**Candida albicans PRC2 – Carboxypeptidase [A0A1D8PN69]**

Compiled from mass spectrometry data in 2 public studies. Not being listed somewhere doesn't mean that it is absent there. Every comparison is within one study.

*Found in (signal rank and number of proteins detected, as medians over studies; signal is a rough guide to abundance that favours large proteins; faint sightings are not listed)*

• cultured cells	no. 2000 of 3300 (1 study)

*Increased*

• Candida albicans SC5314 cells | Lee medium vs YNB minimal medium | 2.6x (n=4)
• Candida albicans cells | gid4 deletion vs wild type, before copper stress | 1.9x (n=3)
• Candida albicans cells | gid4 deletion vs wild type, 15 min copper stress | 1.7x (n=3)
• Candida albicans cells | gid4 deletion vs wild type, 60 min copper stress | 1.9x (n=2)

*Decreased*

• Candida albicans cells | 60 min copper stress vs before copper, wild type | 1.5x (n=2)